Os06g0714500 (Os06g0714500 protein) in Oryza sativa

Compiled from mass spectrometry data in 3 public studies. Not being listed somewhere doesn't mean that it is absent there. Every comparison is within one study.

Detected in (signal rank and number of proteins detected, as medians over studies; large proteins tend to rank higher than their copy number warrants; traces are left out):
• seed	rank 2300 of 6000 (1 study)
• leaf	rank 4500 of 7500 (3 studies, 3300 to 4900)

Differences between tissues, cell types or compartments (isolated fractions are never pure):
• Oryza sativa; seed vs leaf: 2.4-fold higher (n=3)